**dnaX (DNA polymerase III subunit gamma/tau) in Akkermansia muciniphila [B2URG8]**

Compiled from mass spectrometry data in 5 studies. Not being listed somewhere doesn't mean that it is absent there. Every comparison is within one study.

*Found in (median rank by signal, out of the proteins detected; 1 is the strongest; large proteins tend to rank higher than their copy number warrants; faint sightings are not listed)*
• cultured cells | no. 540 of 1400 (3 studies, 250 to 550)
• feces (Mus musculus with Bacteroides caecimuris with Akkermansia muciniphila) | no. 2700 of 3900 (1 study)

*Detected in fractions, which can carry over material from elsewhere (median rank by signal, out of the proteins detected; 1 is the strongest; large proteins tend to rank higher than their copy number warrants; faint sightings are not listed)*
• cultured cells, extracellular vesicles | no. 210 of 1200 (1 study)

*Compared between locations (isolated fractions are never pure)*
• secreted fractions of Akkermansia muciniphila culture medium | extracellular vesicles vs EV-free supernatant | 5.1x higher (n=3)